== PIP 36:3 ==

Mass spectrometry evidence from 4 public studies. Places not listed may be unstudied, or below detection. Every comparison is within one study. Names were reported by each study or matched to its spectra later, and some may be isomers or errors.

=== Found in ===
  A549-ACE2 cells (Homo sapiens) | 1 study
  brain (Mus musculus) | 1 study
  colon (Mus musculus) | 1 study
  heart (Mus musculus) | 1 study
  kidney (Mus musculus) | 1 study
  liver (Mus musculus) | 1 study
  lung (Mus musculus) | 1 study
  pancreas (Mus musculus) | 1 study
  skeletal muscle (Mus musculus) | 1 study
  small intestine (Mus musculus) | 1 study
  spleen (Mus musculus) | 1 study
  stomach (Mus musculus) | 1 study
  testis (Mus musculus) | 1 study
  white adipose tissue (Mus musculus) | 1 study
  embryonic fibroblasts (Mus musculus) | 1 study
  cerebral cortex (Mus musculus) | 1 study
  cultured cells (Trypanosoma brucei brucei) | 1 study

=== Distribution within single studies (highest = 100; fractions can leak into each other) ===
  Mus musculus: liver 100, brain 80, spleen 71, lung 63, down to pancreas 21

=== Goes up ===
  embryonic brain cortex of C57BL/6N mice | Mboat7 knockout vs heterozygous, at E11.5 | 2.1x (n=3)
  embryonic brain cortex of C57BL/6N mice | Mboat7 knockout vs heterozygous, at E12.5 | 1.8x (n=3)
  embryonic brain cortex of C57BL/6N mice | Mboat7 knockout vs heterozygous, at E13.5 | 1.5x (n=6)